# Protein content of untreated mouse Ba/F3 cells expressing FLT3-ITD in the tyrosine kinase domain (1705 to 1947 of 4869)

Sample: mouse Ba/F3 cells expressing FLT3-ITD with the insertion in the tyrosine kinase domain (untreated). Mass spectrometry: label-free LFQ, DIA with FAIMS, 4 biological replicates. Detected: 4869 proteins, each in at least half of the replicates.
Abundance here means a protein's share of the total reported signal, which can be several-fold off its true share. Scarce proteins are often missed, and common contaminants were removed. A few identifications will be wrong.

Symbol	Description	Share (ppm)
Trim25	E3 ubiquitin/ISG15 ligase TRIM25	72
Rpl37a	Large ribosomal subunit protein eL43	72
Isoc1	Isochorismatase domain-containing protein 1	72
Echs1	Enoyl-CoA hydratase, mitochondrial	72
Cux1	Homeobox protein cut-like 1	72
Prps1	Ribose-phosphate pyrophosphokinase 1	72
Gatad2b	Transcriptional repressor p66-beta	72
Mapk12	Mitogen-activated protein kinase 12	72
Thumpd3	tRNA (guanine(6)-N(2))-methyltransferase THUMP3	72
Csk	Tyrosine-protein kinase CSK	71
Ankrd13a	Ankyrin repeat domain-containing protein 13A	71
Trappc8	Trafficking protein particle complex 8	71
Mrpl42	Large ribosomal subunit protein mL42	71
Rfc4	Replication factor C subunit 4	71
Nol11	Nucleolar protein 11	71
Pdap1	28 kDa heat- and acid-stable phosphoprotein	71
Ppif	Peptidyl-prolyl cis-trans isomerase F, mitochondrial	71
Cdc23	Cell division cycle protein 23 homolog	71
Myo1c	Unconventional myosin-Ic	71
Ipo11	Importin-11	71
Cox6c	Cytochrome c oxidase subunit 6C	71
Abcb7	Iron-sulfur clusters transporter ABCB7, mitochondrial	71
Cast	Calpastatin	71
Zc3h11a	Zinc finger CCCH domain-containing protein 11A	71
Ndufb5	NADH dehydrogenase [ubiquinone] 1 beta subcomplex subunit 5, mitochondrial	70
Sec24b	SEC24 homolog B, COPII coat complex component	70
Myl12b/Myl9	Myosin regulatory light chain 12B	70
Unc119b	Protein unc-119 homolog B	70
Exosc4	Exosome complex component RRP41	70
Cks2	Cyclin-dependent kinases regulatory subunit 2	70
Gng12	Guanine nucleotide-binding protein G(I)/G(S)/G(O) subunit gamma-12	70
Xpo4	Exportin-4	70
Rps27l	Small ribosomal subunit protein eS27-like	70
Pih1d1	PIH1 domain-containing protein 1	70
Ltn1	E3 ubiquitin-protein ligase listerin	70
Ubxn7	UBX domain-containing protein 7	70
Cwc22	Pre-mRNA-splicing factor CWC22 homolog	70
Brcc3	Lys-63-specific deubiquitinase BRCC36	70
Mad2l1	Mitotic spindle assembly checkpoint protein MAD2A	70
Man1a1	Mannosyl-oligosaccharide 1,2-alpha-mannosidase IA	70
Dhcr24	Delta(24)-sterol reductase	70
Prim2	DNA primase large subunit	69
Mob1a	MOB kinase activator 1A	69
Tmed2	Transmembrane emp24 domain-containing protein 2	69
Cfdp1	Craniofacial development protein 1	69
Ptpn2	Tyrosine-protein phosphatase non-receptor type 2	69
Zfpm1	Zinc finger protein ZFPM1	69
Sec23a	Protein transport protein Sec23A	69
Sbno1	Protein strawberry notch homolog 1	69
Mmut	Methylmalonyl-CoA mutase, mitochondrial	69
Fcgr2	Low affinity immunoglobulin gamma Fc region receptor II	69
Utp6	U3 small nucleolar RNA-associated protein 6 homolog	69
Tnpo2	Transportin-2	69
Kpna1	Importin subunit alpha-5	69
Cul3	Cullin-3	68
Rpa2	Replication protein A 32 kDa subunit	68
Rnf2	E3 ubiquitin-protein ligase RING2	68
Snx6	Sorting nexin-6	68
Hibch	3-hydroxyisobutyryl-CoA hydrolase, mitochondrial	68
Ppm1f	Protein phosphatase 1F	68
Htt	Huntingtin	68
Memo1	Protein MEMO1	68
Noc4l	Nucleolar complex protein 4 homolog	68
Ap3m1	AP-3 complex subunit mu-1	68
Tbc1d15	TBC1 domain family member 15	68
Akr1b10	aldose reductase	68
Ncor1	Nuclear receptor corepressor 1	68
Ccs	Copper chaperone for superoxide dismutase	68
Rock2	Rho-associated protein kinase 2	68
Wdhd1	WD repeat and HMG-box DNA-binding protein 1	67
Rps6ka1	Ribosomal protein S6 kinase alpha-1	67
Bin2	Bridging integrator 2	67
Smarcc2	SWI/SNF complex subunit SMARCC2	67
Stxbp5	Syntaxin-binding protein 5	67
Thoc5	THO complex subunit 5 homolog	67
Lsm6	U6 snRNA-associated Sm-like protein LSm6	67
Eif4g3	Eukaryotic translation initiation factor 4 gamma 3	67
Nae1	NEDD8-activating enzyme E1 regulatory subunit	67
Ugdh	UDP-glucose 6-dehydrogenase	67
Hmbs	Porphobilinogen deaminase	67
Nudt16	U8 snoRNA-decapping enzyme	66
Mov10	Putative helicase MOV-10	66
Mccc1	Methylcrotonoyl-CoA carboxylase subunit alpha, mitochondrial	66
Vps33a	Vacuolar protein sorting-associated protein 33A	66
Gnl2	Nucleolar GTP-binding protein 2	66
Ilkap	Integrin-linked kinase-associated serine/threonine phosphatase 2C	66
Timm8a1	Mitochondrial import inner membrane translocase subunit Tim8 A	66
Pstpip2	Proline-serine-threonine phosphatase-interacting protein 2	66
Clns1a	Methylosome subunit pICln	66
Lrch3	DISP complex protein LRCH3	66
Lancl1	Glutathione S-transferase LANCL1	66
Synj2bp	Synaptojanin-2-binding protein	66
Dhx30	ATP-dependent RNA helicase DHX30	66
Bax	Apoptosis regulator BAX	66
Pno1	RNA-binding protein PNO1	66
Eea1	Early endosome antigen 1	66
Parn	Poly(A)-specific ribonuclease PARN	65
Aprt	Adenine phosphoribosyltransferase	65
Ptpre	Receptor-type tyrosine-protein phosphatase epsilon	65
Sec11a	Signal peptidase complex catalytic subunit SEC11A	65
Ykt6	Synaptobrevin homolog YKT6	65
Dpm1	Dolichol-phosphate mannosyltransferase subunit 1	65
Rbm10	RNA-binding protein 10	65
Cisd1	CDGSH iron-sulfur domain-containing protein 1	65
Pi4ka	Phosphatidylinositol 4-kinase alpha	65
Lipa	Lysosomal acid lipase/cholesteryl ester hydrolase	65
Cbx1	Chromobox protein homolog 1	65
Asah1	Acid ceramidase	65
Golga2	Golgin subfamily A member 2	65
Fes	Tyrosine-protein kinase Fes/Fps	65
Ptpn23	Tyrosine-protein phosphatase non-receptor type 23	65
Ppp1r12a	Protein phosphatase 1 regulatory subunit 12A	65
Nup50	Nuclear pore complex protein Nup50	65
Cops8	COP9 signalosome complex subunit 8	65
Chchd3	MICOS complex subunit Mic19	65
Gak	Cyclin-G-associated kinase	65
Rab3gap2	Rab3 GTPase-activating protein non-catalytic subunit	64
Ppan	Suppressor of SWI4 1 homolog	64
Rrp9	U3 small nucleolar RNA-interacting protein 2	64
Hexim1	Protein HEXIM1	64
Rcsd1	CapZ-interacting protein	64
Plcb3	1-phosphatidylinositol 4,5-bisphosphate phosphodiesterase beta-3	64
Acsf2	Medium-chain acyl-CoA ligase ACSF2, mitochondrial	64
Itpr3	Inositol 1,4,5-trisphosphate-gated calcium channel ITPR3	64
Snap23	Synaptosomal-associated protein 23	64
Ada	Adenosine deaminase	64
Alas1	5-aminolevulinate synthase, non-specific, mitochondrial	64
Eif2b5	Translation initiation factor eIF2B subunit epsilon	64
Timm8b	Mitochondrial import inner membrane translocase subunit Tim8 B	64
Tubgcp2	Gamma-tubulin complex component 2	63
Pepd	Xaa-Pro dipeptidase	63
Gne	Bifunctional UDP-N-acetylglucosamine 2-epimerase/N-acetylmannosamine kinase	63
Sf3b6	Splicing factor 3B subunit 6	63
Cmtr1	Cap-specific mRNA (nucleoside-2'-O-)-methyltransferase 1	63
Ppt1	Palmitoyl-protein thioesterase 1	63
Sash3	SAM and SH3 domain-containing protein 3	63
Skic3	Superkiller complex protein 3	63
Arfgap2	ADP-ribosylation factor GTPase-activating protein 2	63
Eml3	Echinoderm microtubule-associated protein-like 3	63
Ciao1	Probable cytosolic iron-sulfur protein assembly protein CIAO1	63
Paox	Peroxisomal N(1)-acetyl-spermine/spermidine oxidase	63
Ctps2	CTP synthase 2	63
Ngdn	Neuroguidin	62
Arrb2	Beta-arrestin-2	62
Myo18a	Unconventional myosin-XVIIIa	62
Pml	Protein PML	62
Polr2e	DNA-directed RNA polymerases I, II, and III subunit RPABC1	62
Slc4a1ap	Solute carrier family 4 (anion exchanger), member 1, adaptor protein	62
Ppme1	Protein phosphatase methylesterase 1	62
Eif2b1	Translation initiation factor eIF2B subunit alpha	62
Akap9	A-kinase anchor protein 9	62
Noc3l	Nucleolar complex protein 3 homolog	62
Rngtt	mRNA-capping enzyme	62
Eif2d	Eukaryotic translation initiation factor 2D	62
Ube4a	Ubiquitin conjugation factor E4 A	62
Tex10	Testis-expressed protein 10	62
Msi2	RNA-binding protein Musashi homolog 2	62
Plin3	Perilipin-3	62
Fkbp8	Peptidyl-prolyl cis-trans isomerase FKBP8	62
Pcnt	Pericentrin	62
Ythdf3	YTH domain-containing family protein 3	62
Mapk8	Mitogen-activated protein kinase 8	61
Slc16a1	Monocarboxylate transporter 1	61
Csrp1	Cysteine and glycine-rich protein 1	61
Rasgrp2	RAS guanyl-releasing protein 2	61
Lamp1	Lysosome-associated membrane glycoprotein 1	61
Syne3	Nesprin-3	61
Prkra	Interferon-inducible double-stranded RNA-dependent protein kinase activator A	61
Crlf3	Cytokine receptor-like factor 3	61
Smarce1	SWI/SNF-related matrix-associated actin-dependent regulator of chromatin subfamily E member 1	61
Nudt16l1	Tudor-interacting repair regulator protein	61
Hexa	Beta-hexosaminidase subunit alpha	61
Pura	Transcriptional activator protein Pur-alpha	61
Smpd4	Sphingomyelin phosphodiesterase 4	61
Rbm26	RNA-binding protein 26	61
Hnrnph2	Heterogeneous nuclear ribonucleoprotein H2	61
Sh3bp1	SH3 domain-binding protein 1	61
Htatsf1	17S U2 SnRNP complex component HTATSF1	61
Riok3	Serine/threonine-protein kinase RIO3	61
Rab27a	Ras-related protein Rab-27A	60
Bphl	Serine hydrolase BPHL	60
Grwd1	Glutamate-rich WD repeat-containing protein 1	60
Ppp4r2	Serine/threonine-protein phosphatase 4 regulatory subunit 2	60
Imp3	U3 small nucleolar ribonucleoprotein protein IMP3	60
Cisd2	CDGSH iron-sulfur domain-containing protein 2	60
Rpl38	Large ribosomal subunit protein eL38	60
Orc2	Origin recognition complex subunit 2	60
Ppp1r10	Serine/threonine-protein phosphatase 1 regulatory subunit 10	60
IntS13	Integrator complex subunit 13	60
Eif1ax	Eukaryotic translation initiation factor 1A, X-chromosomal	60
Nt5dc1	5'-nucleotidase domain-containing protein 1	60
Vps28	Vacuolar protein sorting-associated protein 28 homolog	60
Tbcb	Tubulin-folding cofactor B	60
Pgp	Glycerol-3-phosphate phosphatase	60
Podxl	Podocalyxin	60
Ppp2r5d	Serine/threonine-protein phosphatase 2A 56 kDa regulatory subunit	60
Apaf1	Apoptotic protease-activating factor 1	60
Sec11c	Signal peptidase complex catalytic subunit SEC11C	60
Gcdh	Glutaryl-CoA dehydrogenase, mitochondrial	60
Dnaaf5	Dynein axonemal assembly factor 5	60
Fam98b	Protein FAM98B	60
Clip1	CAP-Gly domain-containing linker protein 1	60
Atad2	ATPase family AAA domain-containing protein 2	59
Dhfr	Dihydrofolate reductase	59
Hikeshi	Protein Hikeshi	59
Dock11	Dedicator of cytokinesis protein 11	59
Pomp	Proteasome maturation protein	59
Suz12	Polycomb protein Suz12	59
Polr1b	DNA-directed RNA polymerase I subunit RPA2	59
Larp4	La-related protein 4	59
Cbfb	Core-binding factor subunit beta	59
Tmed5	Transmembrane emp24 domain-containing protein 5	59
Fam98c	Family with sequence similarity 98, member C	59
Rdh14	Retinol dehydrogenase 14	59
Xrcc6	X-ray repair cross-complementing protein 6	59
Uba5	Ubiquitin-like modifier-activating enzyme 5	59
Dido1	Death-inducer obliterator 1	59
Rfc3	Replication factor C subunit 3	59
Enah	Protein enabled homolog	59
Mtx1	Metaxin-1	59
Psmg4	Proteasome assembly chaperone 4	59
Tuba1c	Tubulin alpha-1C chain	59
Gmfb	Glia maturation factor beta	59
Ddx31	ATP-dependent DNA helicase DDX31	58
Ptpn12	Tyrosine-protein phosphatase non-receptor type 12	58
Hax1	HCLS1-associated protein X-1	58
Prrc2b	Protein PRRC2B	58
Nek9	Serine/threonine-protein kinase Nek9	58
Lrch4	Leucine-rich repeat and calponin homology domain-containing protein 4	58
Dnpep	Aspartyl aminopeptidase	58
Nol8	Nucleolar protein 8	58
Dnajc7	DnaJ homolog subfamily C member 7	58
Pgrmc2	Membrane-associated progesterone receptor component 2	58
Pycr3	Pyrroline-5-carboxylate reductase 3	58
Pdxdc1	Pyridoxal-dependent decarboxylase domain-containing protein 1	58
Cbfa2t3	Protein CBFA2T3	58
Med14	Mediator of RNA polymerase II transcription subunit 14	58
Scyl1	N-terminal kinase-like protein	58
Polr2l	DNA-directed RNA polymerases I, II, and III subunit RPABC5	58
Rab35	Ras-related protein Rab-35	58
Xrn1	5'-3' exoribonuclease 1	58
Xrcc5	X-ray repair cross-complementing protein 5	58
Ccnt1	Cyclin-T1	57